trpS (Tryptophan--tRNA ligase) in Pseudomonas aeruginosa

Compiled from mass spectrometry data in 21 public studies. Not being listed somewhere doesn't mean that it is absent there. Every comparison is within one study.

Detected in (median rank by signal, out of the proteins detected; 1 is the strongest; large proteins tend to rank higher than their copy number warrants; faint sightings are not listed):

  cultured cells (Pseudomonas aeruginosa with Pseudomonas phage WCHPA-P1) | no. 230 of 3400 (1 study)
  cultured cells (Pseudomonas aeruginosa with Pseudomonas phage phiKZ) | no. 300 of 3000 (2 studies, 230 to 380)
  cultured cells | no. 480 of 2700 (17 studies, middle half 360 to 630)
  intracellular in epithelial cells (Pseudomonas aeruginosa with Homo sapiens) | no. 820 of 4200 (1 study)

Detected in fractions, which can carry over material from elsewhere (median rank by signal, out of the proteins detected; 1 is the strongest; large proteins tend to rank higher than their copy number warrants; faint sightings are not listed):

  cultured cells, soluble fraction | no. 340 of 2200 (1 study)
  cultured cells, membranes | no. 840 of 3600 (1 study)

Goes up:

  Pseudomonas aeruginosa UCBPP-PA14 cells in MOPS minimal medium; nutrient-replete growth vs 48 h nitrogen starvation: 2.4-fold (n=4)